Homo sapiens Cytochrome c oxidase subunit 7C, mitochondrial (COX7C) (entries 1 to 290 of 581)

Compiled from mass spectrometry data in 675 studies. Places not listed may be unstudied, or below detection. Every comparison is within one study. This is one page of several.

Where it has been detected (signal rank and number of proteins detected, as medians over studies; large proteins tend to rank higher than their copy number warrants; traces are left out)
  interventricular septum [rank 67 of 5400 (1 study)]
  left ventricle myocardium [rank 72 of 1800 (2 studies, 30 to 110)]
  pheochromocytoma cells [rank 120 of 3600 (1 study)]
  jejunal enterocytes [rank 200 of 6200 (1 study)]
  leukemic stem/progenitor cells [rank 260 of 7800 (1 study)]
  mobilized peripheral blood CD34+ cells [rank 280 of 8300 (1 study)]
  jejunum [rank 40 of 160 (1 study)]
  chronic lymphocytic leukemia cells [rank 260 of 4000 (2 studies, 210 to 320)]
  left atrium [rank 320 of 5300 (1 study)]
  iPSC-derived dopaminergic neurons [rank 450 of 8800 (1 study)]
  sensorimotor cortex [rank 270 of 3200 (1 study)]
  skeletal muscle fibers [rank 260 of 2400 (5 studies, 87 to 1100)]
  kidney endothelial cells [rank 500 of 8500 (1 study)]
  cardiac endothelial cells [rank 500 of 8400 (1 study)]
  right atrial appendage [rank 350 of 3900 (1 study)]
  parietal cortex [rank 340 of 3700 (1 study)]
  endothelial colony forming cells [rank 520 of 8300 (1 study)]
  heart left ventricle [rank 320 of 3100 (5 studies, 220 to 1800)]
  middle temporal gyrus [rank 330 of 3200 (1 study)]
  cardiac organoids [rank 410 of 5000 (2 studies, 250 to 580)]
  liver endothelial cells [rank 550 of 8400 (1 study)]
  brain endothelial cells [rank 550 of 8500 (1 study)]
  skeletal muscle [rank 300 of 2400 (9 studies, middle half 240 to 430)]
  SEM cells [rank 560 of 8100 (1 study)]
  aortic endothelial cells [rank 590 of 8600 (1 study)]
  OV231 cells [rank 550 of 7200 (1 study)]
  left ventricle [rank 470 of 5000 (5 studies, 120 to 3500)]
  lung endothelial cells [rank 620 of 8500 (1 study)]
  stem cell-derived islets [rank 470 of 4700 (1 study)]
  NCI-H660 cells [rank 700 of 9500 (1 study)]
  occipital cortex [rank 500 of 3800 (1 study)]
  OVCAR-3 cells [rank 750 of 8700 (2 studies, 700 to 810)]
  colon goblet cells [rank 680 of 6800 (1 study)]
  differentiated neural progenitor cells [rank 640 of 5900 (1 study)]
  colorectal tumor [rank 660 of 6100 (3 studies, 440 to 1900)]
  jejunal mucosa [rank 680 of 6400 (1 study)]
  retina [rank 560 of 4100 (2 studies, 170 to 950)]
  thyroid [rank 420 of 2200 (1 study)]
  telencephalic organoids [rank 690 of 5900 (1 study)]
  HepaRG cells [rank 420 of 2200 (3 studies, 260 to 1000)]
  head and neck squamous cell carcinoma tumor [rank 870 of 9200 (1 study)]
  blood outgrowth endothelial cells [rank 840 of 8300 (1 study)]
  SW1463 cells [rank 880 of 8600 (1 study)]
  bronchoalveolar lavage fluid [rank 650 of 4600 (1 study)]
  medulla oblongata [rank 530 of 2900 (1 study)]
  AML cells [rank 800 of 6000 (3 studies, 310 to 2100)]
  amygdala [rank 440 of 1700 (1 study)]
  myocardium [rank 570 of 2800 (1 study)]
  neurons [rank 820 of 5800 (1 study)]
  double-positive cells [rank 820 of 5800 (1 study)]
  right atrium [rank 800 of 5200 (2 studies, 370 to 1200)]
  low-grade serous ovarian carcinoma cell lines [rank 820 of 5500 (1 study)]
  OMM2.5 cells [rank 650 of 3400 (1 study)]
  SiHa cells (Homo sapiens with Human papillomavirus type 16) [rank 710 of 3900 (1 study)]
  MEG-01 cells [rank 980 of 7400 (1 study)]
  HUVEC [rank 1100 of 8500 (3 studies, 570 to 2900)]
  temporal lobe [rank 710 of 3800 (1 study)]
  lung [rank 1100 of 8800 (3 studies, 880 to 5900)]
  HEK293 Flp-In cells [rank 1100 of 8400 (1 study)]
  primary hepatocytes [rank 890 of 4900 (3 studies, 320 to 1100)]
  iPSC-derived cardiomyocyte differentiation culture [rank 840 of 4400 (1 study)]
  HEL cells [rank 970 of 5500 (1 study)]
  frontal cortex [rank 800 of 3700 (5 studies, 290 to 4600)]
  SCC-25 cells [rank 760 of 3300 (1 study)]
  heart [rank 710 of 2800 (5 studies, 120 to 1100)]
  soleus muscle [rank 920 of 4700 (2 studies, 770 to 1100)]
  RPMI-8226 cells [rank 1100 of 6200 (2 studies, 480 to 1700)]
  CD4+CCR6+ T cells [rank 980 of 5000 (1 study)]
  THP-1 cells (Homo sapiens with Semliki Forest virus) [rank 990 of 4900 (1 study)]
  iPSC-derived cardiomyocytes [rank 1100 of 6200 (5 studies, 230 to 3000)]
  transplanted colon organoids [rank 970 of 4700 (1 study)]
  EBC-1 cells [rank 1000 of 5000 (2 studies, 610 to 1400)]
  sperm [rank 840 of 3300 (6 studies, 120 to 1500)]
  brain [rank 1000 of 4700 (3 studies, 640 to 3400)]
  KCNR cells [rank 1400 of 8700 (1 study)]
  WM239A cells [rank 1300 of 7200 (1 study)]
  neural progenitor cells [rank 1300 of 7300 (3 studies, 920 to 4100)]
  blood [rank 890 of 3400 (1 study)]
  LUHMES cells [rank 1100 of 4700 (2 studies, 640 to 1500)]
  AMO-1 cells [rank 970 of 3900 (2 studies, 670 to 1300)]
  pluripotent stem cells [rank 1200 of 5600 (1 study)]
  SD-1 cells [rank 1200 of 5700 (1 study)]
  intrahepatic cholangiocarcinoma cell lines [rank 820 of 2700 (1 study)]
  MAST109 cells [rank 1500 of 8700 (1 study)]
  neural stem cells [rank 1500 of 8400 (2 studies, 940 to 2000)]
  A549-ACE2 cells (Homo sapiens with Severe acute respiratory syndrome-related coronavirus) [rank 1200 of 5700 (1 study)]
  HSC-6 cells [rank 940 of 3200 (1 study)]
  HEK293 cells [rank 1400 of 6800 (26 studies, middle half 1100 to 2000)]
  gastric cancer cell lines [rank 1400 of 7500 (1 study)]
  endometrium [rank 1000 of 4000 (1 study)]
  jejunal enteroids [rank 1400 of 6700 (1 study)]
  glioblastoma primary cells [rank 940 of 3200 (1 study)]
  colon [rank 1100 of 4400 (4 studies, 200 to 1700)]
  CD8+ CAR-T cells [rank 1300 of 6400 (1 study)]
  liver [rank 1200 of 4800 (13 studies, middle half 690 to 1700)]
  MOLM-13 cells [rank 1500 of 7600 (2 studies, 1200 to 1700)]
  liver spheroids [rank 630 of 1300 (1 study)]
  RPE1 cells [rank 1200 of 4600 (3 studies, 840 to 1600)]
  acute myeloid leukemia cells [rank 1100 of 4300 (1 study)]
  aortic smooth muscle cells [rank 1200 of 5300 (1 study)]
  A549 cells (Homo sapiens with Influenza A virus) [rank 1600 of 8800 (2 studies, 1100 to 2100)]
  iPSC-derived myoblasts [rank 1300 of 5700 (1 study)]
  muscle-tendon tissue [rank 960 of 3000 (1 study)]
  A549-ACE2 cells (Homo sapiens with Severe acute respiratory syndrome coronavirus 2) [rank 1300 of 5400 (2 studies, 1100 to 1500)]
  tonsil [rank 830 of 2200 (1 study)]
  liver metastasis [rank 1500 of 7000 (1 study)]
  MV4-11 cells [rank 1400 of 6300 (4 studies, 1100 to 2000)]
  PL-21 cells [rank 1300 of 5700 (1 study)]
  colon organoids [rank 1500 of 7500 (1 study)]
  hESC-derived organoids [rank 1500 of 7200 (1 study)]
  rectal cancer [rank 1100 of 4000 (1 study)]
  MD55A3 cells [rank 1600 of 7700 (1 study)]
  K562 cells [rank 1400 of 6200 (11 studies, middle half 1300 to 3200)]
  skin organoid epidermis [rank 1500 of 7100 (1 study)]
  DLD-1 cells [rank 1600 of 7800 (4 studies, 520 to 3300)]
  NB1 cells [rank 1700 of 8300 (2 studies, 1500 to 1900)]
  subcutaneous adipose tissue [rank 1300 of 4800 (2 studies, 810 to 1700)]
  EA.hy926 cells [rank 1600 of 7900 (2 studies, 900 to 2400)]
  LNCaP cells [rank 1500 of 6600 (3 studies, 860 to 2000)]
  CD4+ CAR-T cells [rank 1300 of 5100 (1 study)]
  LP-1 cells [rank 1700 of 8100 (1 study)]
  embryonic stem cells [rank 1600 of 7200 (5 studies, 700 to 5100)]
  cerebellum [rank 1200 of 3800 (3 studies, 460 to 2100)]
  Panc 10.05 cells [rank 1400 of 5500 (1 study)]
  monocyte-derived macrophages [rank 1400 of 5000 (6 studies, 620 to 2300)]
  MCF7 and T47D cells [rank 1700 of 7400 (1 study)]
  high-grade glioma [rank 1300 of 4600 (1 study)]
  EOL-1 cells [rank 1500 of 5900 (1 study)]
  OPM-2 cells [rank 1800 of 8100 (1 study)]
  white matter [rank 1200 of 3600 (3 studies, 770 to 3400)]
  Huh7 cells [rank 1700 of 7300 (10 studies, middle half 1100 to 2700)]
  colon mucosa [rank 1100 of 3300 (3 studies, 1100 to 1700)]
  prefrontal cortex [rank 1800 of 8500 (1 study)]
  mammary xenograft tumor (Homo sapiens with Mus musculus) [rank 1800 of 8100 (1 study)]
  pancreatic tumor [rank 1800 of 8200 (2 studies, 1300 to 2300)]
  HEL92.1.7 cells [rank 1500 of 5800 (1 study)]
  OV81.2 cells [rank 1700 of 7200 (1 study)]
  Flp-In 293 cells [rank 1800 of 7700 (1 study)]
  Mast97 cells [rank 1900 of 8700 (1 study)]
  AGS cells [rank 1500 of 5300 (3 studies, 780 to 2300)]
  HL-60 cells [rank 1500 of 5500 (2 studies, 1200 to 1900)]
  appendix [rank 920 of 2000 (1 study)]
  cerebral cortex [rank 1500 of 5500 (4 studies, 880 to 4000)]
  T24 cells [rank 1800 of 7700 (2 studies, 340 to 3300)]
  U2OS cells [rank 1700 of 6700 (5 studies, 570 to 4400)]
  NBL-S cells [rank 1300 of 3900 (1 study)]
  visceral adipose tissue [rank 1000 of 2500 (1 study)]
  glioblastoma cells [rank 1600 of 5400 (4 studies, 930 to 2300)]
  DKFZ-BT66 cells [rank 1600 of 5700 (1 study)]
  PEO1 cells [rank 1700 of 6300 (1 study)]
  brown adipocytes [rank 1200 of 3100 (1 study)]
  hepatocytes [rank 1300 of 3800 (6 studies, 820 to 1900)]
  T-ALL cells [rank 1900 of 7500 (1 study)]
  Merkel cell carcinoma xenograft tumor (Homo sapiens with Mus musculus) [rank 2200 of 11000 (1 study)]
  BeWo b30 cells [rank 1400 of 4000 (1 study)]
  iPSC-derived neurons [rank 1800 of 6900 (3 studies, 1400 to 2800)]
  SH-SY5Y cells [rank 1900 of 7300 (10 studies, middle half 1600 to 2300)]
  THP-1 cells [rank 1600 of 5100 (9 studies, middle half 1100 to 2900)]
  KG-1 cells [rank 1700 of 6000 (1 study)]
  iPSC-derived macrophages [rank 1800 of 6400 (2 studies, 930 to 2700)]
  HFF-1 cells [rank 1900 of 7200 (2 studies, 440 to 3400)]
  OKF6/TERT1 cells [rank 1500 of 4100 (1 study)]
  NB4 cells [rank 1800 of 6000 (1 study)]
  iPSC-derived cardiac cells [rank 1900 of 6800 (1 study)]
  liver sinusoidal endothelial cells [rank 1900 of 6800 (1 study)]
  THP-1 macrophages [rank 1700 of 5500 (3 studies, 460 to 2900)]
  lung adenocarcinoma cells [rank 2000 of 7100 (2 studies, 1200 to 2700)]
  SK-N-BE(2)-C cells [rank 1600 of 4700 (1 study)]
  bone marrow plasma cells [rank 1500 of 3900 (1 study)]
  SIG-M5 cells [rank 1800 of 5800 (1 study)]
  ME-1 cells [rank 1800 of 5800 (1 study)]
  HD-MB03 cells [rank 1600 of 4300 (2 studies, 600 to 2500)]
  adipose-derived stem cells [rank 1300 of 3100 (1 study)]
  circulating osteoprogenitor cells [rank 1300 of 2900 (1 study)]
  coronary artery smooth muscle cells [rank 1500 of 3800 (1 study)]
  A549 cells [rank 1900 of 6500 (20 studies, middle half 1100 to 3100)]
  kidney [rank 1300 of 3100 (2 studies, 1100 to 1500)]
  HaCaT cells [rank 2000 of 7100 (4 studies, 200 to 2300)]
  PLB-985 cells [rank 1900 of 5900 (1 study)]
  SET-2 cells [rank 1900 of 5900 (1 study)]
  SK-MEL-239 cells [rank 1700 of 4700 (1 study)]
  OCI-AML3 cells [rank 1800 of 5200 (2 studies, 1600 to 1900)]
  HCT116 cells [rank 1900 of 6000 (16 studies, middle half 1400 to 3000)]
  pancreatic ductal adenocarcinoma cells [rank 940 of 1400 (1 study)]
  SKM-1 cells [rank 1900 of 6000 (1 study)]
  MelJuSo cells [rank 2000 of 6700 (1 study)]
  U-87 MG cells [rank 1700 of 4900 (2 studies, 1600 to 1800)]
  MM.1S cells [rank 1800 of 5400 (7 studies, 1200 to 5700)]
  patient-derived glioblastoma cells [rank 1600 of 4100 (1 study)]
  SK-MEL-2 cells [rank 2000 of 6600 (1 study)]
  iPSC-derived microglia [rank 2100 of 6700 (2 studies, 2000 to 2100)]
  DKFZ-BT40 cells [rank 1900 of 5600 (1 study)]
  ML-2 cells [rank 1900 of 5800 (1 study)]
  air-liquid interface bronchial epithelial cultures (Homo sapiens with Rhinovirus C) [rank 1100 of 1900 (1 study)]
  Jurkat cells [rank 2100 of 6500 (9 studies, middle half 1800 to 3000)]
  Ramos cells [rank 2100 of 6600 (3 studies, 2100 to 3700)]
  breast cell lines [rank 1200 of 2300 (1 study)]
  T2 cells [rank 1800 of 4700 (1 study)]
  RH36 cells [rank 1700 of 4300 (1 study)]
  monocytes [rank 1500 of 3400 (2 studies, 1100 to 2000)]
  MM6 cells [rank 2000 of 5900 (1 study)]
  KG-1a cells [rank 2000 of 6000 (1 study)]
  OVCAR-8 cells [rank 2000 of 6000 (1 study)]
  MCF7 cells [rank 1900 of 5400 (20 studies, middle half 930 to 3300)]
  Panc-1 cells [rank 2200 of 6800 (4 studies, 750 to 3000)]
  esophagus [rank 2000 of 5800 (3 studies, 1100 to 2800)]
  A549-ACE2 cells [rank 2000 of 5400 (2 studies, 1500 to 2400)]
  CD34+ hematopoietic stem/progenitor cells [rank 2200 of 7000 (1 study)]
  umbilical cord blood [rank 1200 of 2200 (1 study)]
  JeKo-1 cells [rank 2000 of 5500 (1 study)]
  hepatic stellate cells [rank 2100 of 6400 (1 study)]
  thyroid gland [rank 1700 of 4100 (2 studies, 1500 to 1900)]
  vertebra [rank 2000 of 5700 (1 study)]
  SK-N-SH cells (Homo sapiens with Severe acute respiratory syndrome coronavirus 2) [rank 1900 of 4600 (1 study)]
  placental villi (Homo sapiens with Zika virus) [rank 1500 of 3200 (1 study)]
  cultured cancer cells [rank 2500 of 8300 (1 study)]
  regulatory T cells [rank 1500 of 3100 (1 study)]
  pancreatic duct-like organoids [rank 2000 of 5200 (2 studies, 1500 to 2400)]
  memory T cells [rank 2100 of 5500 (1 study)]
  THP-1 cells (Homo sapiens with Mycobacterium marinum) [rank 1500 of 3100 (1 study)]
  1BR3-hTERT cells [rank 2400 of 7400 (1 study)]
  adrenal gland [rank 2200 of 6300 (3 studies, 800 to 3700)]
  T47D cells [rank 2100 of 5600 (5 studies, 920 to 3900)]
  SK-N-SH cells [rank 1600 of 3300 (1 study)]
  Caco-2 cells [rank 1700 of 3600 (2 studies, 1500 to 1800)]
  BLM cells [rank 2500 of 7700 (1 study)]
  HFFF-TERT fibroblasts (Homo sapiens with human cytomegalovirus) [rank 2400 of 7300 (1 study)]
  SNU-C5 cells [rank 2500 of 8000 (1 study)]
  pancreas [rank 2200 of 6300 (2 studies, 1500 to 2900)]
  SNU-C5 cells (Homo sapiens with Escherichia coli) [rank 2700 of 9100 (1 study)]
  SF188 cells [rank 1500 of 2800 (1 study)]
  skull [rank 2000 of 5100 (1 study)]
  gingival fibroblasts (Homo sapiens with Human alphaherpesvirus 1) [rank 2100 of 5200 (1 study)]
  naive T cells [rank 2100 of 5400 (1 study)]
  pancreatic cancer cells [rank 2300 of 6300 (1 study)]
  SGBS preadipocytes [rank 1500 of 2600 (1 study)]
  Capan-2 cells [rank 2000 of 4900 (1 study)]
  cultured adipocytes [rank 2200 of 6000 (1 study)]
  HaCaT cells (Homo sapiens with Human alphaherpesvirus 1) [rank 2200 of 5800 (1 study)]
  skin [rank 1900 of 4300 (2 studies, 1800 to 2000)]
  A431 cells [rank 2600 of 8000 (2 studies, 2100 to 3000)]
  pancreatic islets [rank 1900 of 4100 (2 studies, 1700 to 2000)]
  placental villi [rank 1600 of 3200 (1 study)]
  dermal fibroblasts [rank 2200 of 5800 (5 studies, 730 to 3500)]
  kidney cortex [rank 2000 of 4600 (2 studies, 760 to 3200)]
  bone marrow mesenchymal stromal cells [rank 2000 of 4800 (2 studies, 1500 to 2600)]
  NCI-H2030 cells [rank 2200 of 5600 (2 studies)]
  HepG2 cells [rank 2500 of 7200 (15 studies, middle half 1400 to 3100)]
  OCI-AML5 cells [rank 2300 of 5900 (1 study)]
  induced pluripotent stem cells [rank 2500 of 7000 (8 studies, middle half 1800 to 3400)]
  NCI-H1975 cells [rank 2600 of 7900 (1 study)]
  peripheral blood mononuclear cells [rank 2300 of 6100 (2 studies, 1300 to 3300)]
  VL-17A cells [rank 2300 of 6100 (1 study)]
  AC16 cells (Homo sapiens with Severe acute respiratory syndrome coronavirus 2) [rank 2000 of 4400 (1 study)]
  peripheral blood leukemia cells [rank 2300 of 5600 (3 studies, 1800 to 2600)]
  A549 cells (Homo sapiens with Severe acute respiratory syndrome coronavirus 2) [rank 2000 of 4500 (3 studies, 840 to 2000)]
  pluripotent stem cell-derived neurons [rank 1900 of 4100 (1 study)]
  HPAF-II cells [rank 2100 of 4900 (1 study)]
  AsPC-1 cells [rank 2200 of 5300 (2 studies, 2000 to 2400)]
  granulosa cells [rank 1800 of 3400 (1 study)]
  fibroblasts (Homo sapiens with human cytomegalovirus) [rank 2500 of 6600 (1 study)]
  MIA PaCa-2 cells [rank 2400 of 6100 (5 studies, 2100 to 4200)]
  22Rv1 cells [rank 2400 of 6300 (4 studies, 2100 to 3000)]
  LPS141 cells [rank 2500 of 6600 (1 study)]
  olfactory neuroepithelial cells [rank 1700 of 2900 (1 study)]
  skin-derived mast cells [rank 2000 of 4100 (1 study)]
  colorectal cancer organoids [rank 2400 of 6200 (1 study)]
  RS4;11 cells [rank 2400 of 5800 (1 study)]
  pelvis [rank 2300 of 5400 (1 study)]
  H460 cells [rank 2500 of 6500 (1 study)]
  HPNE cells [rank 2200 of 4900 (1 study)]
  U1 cells (Homo sapiens with Human immunodeficiency virus 1) [rank 2500 of 6400 (1 study)]
  OCI-AML2 cells [rank 2300 of 5200 (2 studies, 2000 to 2500)]
  HSMM-C3 cells [rank 2000 of 4100 (1 study)]
  PC-3 cells [rank 2700 of 7500 (5 studies, 340 to 4300)]
  U937 cells [rank 2400 of 5800 (5 studies, 2000 to 3000)]
  A549 cells (Homo sapiens with Human adenovirus C serotype 5) [rank 2400 of 5600 (1 study)]
  HT-29 cells [rank 3000 of 8600 (2 studies, 2100 to 3800)]
  CD4+ T cells [rank 2800 of 7700 (2 studies, 1100 to 4500)]
  intestinal organoid monolayers (Homo sapiens with microbial community) [rank 2500 of 6300 (1 study)]
  SW480 cells [rank 2600 of 6500 (5 studies, 660 to 5300)]
  OCI cells [rank 1700 of 2900 (1 study)]
  synovial fibroblasts [rank 2500 of 6000 (1 study)]
  cortical organoids [rank 2300 of 4900 (1 study)]
  ovarian tumor [rank 2900 of 8100 (2 studies, 730 to 5100)]
  Kasumi-1 cells [rank 2300 of 5200 (2 studies, 2300 to 2400)]
  meibomian gland carcinoma cells [rank 2000 of 3800 (1 study)]
  induced neurons [rank 2600 of 6400 (3 studies, 1000 to 3900)]
  testis [rank 2500 of 5700 (1 study)]
  SK-N-BE(2) cells [rank 2500 of 6000 (1 study)]